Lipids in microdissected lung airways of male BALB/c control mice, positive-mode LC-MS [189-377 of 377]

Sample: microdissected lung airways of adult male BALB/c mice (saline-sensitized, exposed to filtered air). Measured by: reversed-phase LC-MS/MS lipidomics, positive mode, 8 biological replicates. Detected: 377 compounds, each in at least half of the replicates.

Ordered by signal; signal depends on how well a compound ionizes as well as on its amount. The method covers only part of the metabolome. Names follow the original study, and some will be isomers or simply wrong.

| molecule | found in |
| --- | --- |
| SM 40:0;O2 | 8/8 |
| PC 39:4 | 8/8 |
| PC O-39:8 | 8/8 |
| PC 30:1 | 8/8 |
| Cer 41:1;O2 | 8/8 |
| PC 28:0 | 8/8 |
| LPE 18:0 | 8/8 |
| Cer 34:0 | 8/8 |
| PE O-38:8 | 8/8 |
| PI 34:2 | 8/8 |
| TG 60:2 | 8/8 |
| TG 8:0_18:1_18:2 | 8/8 |
| DG 16:0_22:6 | 8/8 |
| TG 60:11 | 8/8 |
| DG 32:1 | 8/8 |
| SM 38:0;O2 | 8/8 |
| DG 34:0 | 8/8 |
| PC 42:7 | 8/8 |
| TG 57:2 | 8/8 |
| TG 60:4 | 8/8 |
| TG 18:1_20:1_22:6 | 8/8 |
| PI 40:6 | 8/8 |
| TG 18:1_19:1_20:1 | 8/8 |
| TG 18:1_18:2_24:6 | 8/8 |
| PI 36:2 | 8/8 |
| PG 16:0_22:6 | 8/8 |
| GlcCer 18:1;O2/22:0 | 8/8 |
| TG 58:1 | 8/8 |
| PG 16:0_20:4 | 8/8 |
| LPC 20:0 | 8/8 |
| PC 42:10 | 8/8 |
| PS 40:2 | 8/8 |
| PC 40:1 | 8/8 |
| PC 34:4 | 8/8 |
| PS 42:1 | 8/8 |
| LPE 16:0 | 8/8 |
| PC 35:3 | 8/8 |
| LPC 18:1 | 8/8 |
| Cholesterol | 8/8 |
| DG 34:3 | 8/8 |
| TG 18:1_18:1_18:3;O | 8/8 |
| PC 42:6 | 8/8 |
| PE 36:5 | 8/8 |
| TG 14:0_16:1_22:6 | 8/8 |
| DG 18:0_22:5 | 8/8 |
| TG 18:0_20:4_22:5 | 8/8 |
| SM 44:2;O2 | 8/8 |
| TG 16:0_22:6_22:6 | 8/8 |
| PC 42:1 | 8/8 |
| TG 16:0_18:1_18:2;O | 8/8 |
| SM 42:0;O2 | 8/8 |
| TG 19:1_20:1_18:2 | 8/8 |
| Inosine | 8/8 |
| PC 40:2 | 8/8 |
| PC 39:5 | 8/8 |
| DG 16:0_22:4 | 8/8 |
| CAR 18:0 | 8/8 |
| PC 37:3 | 8/8 |
| PC 35:4 | 8/8 |
| PC 32:3 | 8/8 |
| PS 40:5 | 8/8 |
| HexCer 18:1;O2/20:0 | 8/8 |
| TG 16:0_17:0_18:0 | 8/8 |
| TG 14:0_15:0_16:0 | 8/8 |
| DG 41:7 | 8/8 |
| SM 32:1;O2 | 8/8 |
| DG 18:0_22:4 | 8/8 |
| LPE 22:6 | 8/8 |
| TG 40:0 | 8/8 |
| PS 38:6 | 8/8 |
| TG 15:0_18:1_22:6 | 8/8 |
| CAR 18:1 | 8/8 |
| PE 16:0_16:0 | 8/8 |
| PC 42:4 | 8/8 |
| PC 37:5 | 8/8 |
| DG 43:8 | 8/8 |
| PI 40:4 | 8/8 |
| TG 54:8 | 8/8 |
| PS 36:4 | 8/8 |
| PS 40:1 | 8/8 |
| DG 43:9 | 8/8 |
| LPC 24:0 | 8/8 |
| PE 39:6 | 8/8 |
| PC 36:6 | 8/8 |
| TG 17:0_18:1_22:6 | 8/8 |
| PC 31:1 | 8/8 |
| PC 17:0 | 8/8 |
| PE P-18:0_20:3 | 8/8 |
| Cer 42:4 | 8/8 |
| TG 60:5 | 8/8 |
| Cer 44:2 | 8/8 |
| PC 35:0 | 8/8 |
| SM 43:1;O2 | 8/8 |
| HexCer 18:1;O2/23:0 | 8/8 |
| Cer 42:0 | 8/8 |
| PC 37:6 | 8/8 |
| SM 43:2;O2 | 8/8 |
| TG 48:5 | 8/8 |
| PC 42:2 | 8/8 |
| PC 21:4 | 8/8 |
| LPC 19:0 | 8/8 |
| PC 29:0 | 8/8 |
| DG 18:0_22:6 | 8/8 |
| LPC 18:2 | 8/8 |
| TG 62:3 | 8/8 |
| TG 57:1 | 8/8 |
| LPC 20:4 | 8/8 |
| HexCer 18:1;O2/24:2 | 8/8 |
| PS 42:2 | 8/8 |
| TG 59:2 | 8/8 |
| PI 36:3 | 8/8 |
| NAE 18:0 | 8/8 |
| PE 34:3 | 8/8 |
| PC 44:12 | 8/8 |
| PC 42:9 | 8/8 |
| SM 44:3 | 8/8 |
| PC 40:0 | 8/8 |
| PS 40:7 | 8/8 |
| LPC 22:0 | 8/8 |
| TG 59:3 | 8/8 |
| TG 60:1 | 8/8 |
| PC 36:1 | 8/8 |
| PG 32:1 | 8/8 |
| HexCer 18:1;O2/16:0 | 8/8 |
| BMP 44:12 | 8/8 |
| TG 16:0_18:1_18:1;O | 8/8 |
| TG 62:2 | 8/8 |
| SM 44:1 | 8/8 |
| DG 18:1_22:6 | 8/8 |
| PE P-18:2_22:5 | 8/8 |
| PE P-17:0_18:1 | 8/8 |
| PC 44:8 | 8/8 |
| TG 62:4 | 8/8 |
| PE 19:1 | 8/8 |
| PC 44:10 | 8/8 |
| PS 32:0 | 8/8 |
| TG 9:0_16:0_18:1 | 8/8 |
| LPC 22:6 | 8/8 |
| SM 41:0 | 8/8 |
| TG 53:0 | 8/8 |
| HexCer 18:1;O2/18:0 | 8/8 |
| PC 42:3 | 8/8 |
| TG 18:2_18:3_22:6 | 8/8 |
| LPE 22:4 | 8/8 |
| TG 14:0_18:2_20:5 | 8/8 |
| DG 30:0 | 8/8 |
| CAR 14:0 | 8/8 |
| PC O-40:3 or PC P-40:4 | 8/8 |
| TG 9:0_16:0_18:2 | 8/8 |
| LPE 18:1 | 8/8 |
| PE P-18:0_16:0 | 8/8 |
| PI 38:3 | 8/8 |
| PS 34:2 | 8/8 |
| LPE 22:5 | 8/8 |
| TG 50:6 | 8/8 |
| PI 36:1 | 8/8 |
| PE P-20:0_22:4 | 8/8 |
| BMP 40:8 | 8/8 |
| TG 16:1_18:2_18:4 | 8/8 |
| PS 42:4 | 8/8 |
| PC 44:5 | 8/8 |
| PE 42:1 | 8/8 |
| PGPC | 8/8 |
| TG 64:3 | 8/8 |
| TG 64:2 | 8/8 |
| CAR 18:2 | 8/8 |
| TG 16:0_25:0_18:1 | 8/8 |
| TG 23:0_18:1_20:1 | 8/8 |
| BMP 42:10 | 8/8 |
| LPC 16:1 | 8/8 |
| TG 25:0_18:1_18:2 | 8/8 |
| PC O-42:4 or PC P-42:5 | 8/8 |
| POVPC | 8/8 |
| LPE 18:2 | 8/8 |
| BMP 44:11 | 8/8 |
| TG 64:4 | 8/8 |
| TG 62:1 | 8/8 |
| LPC 22:5 | 8/8 |
| LPC 15:0 | 8/8 |
| CE 22:6 | 8/8 |
| LPC 14:0 | 8/8 |
| PC 44:9 | 8/8 |
| LPC 20:2 | 8/8 |
| PC O-42:6 or PC P-42:5 | 8/8 |
| LPC 20:3 | 8/8 |
| LPC 22:4 | 8/8 |
| Gal-Gal-Cer 18:1/16:0 | 8/8 |
| PC O-44:4 or PC P-44:5 | 8/8 |
| PC O-44:6 | 5/8 |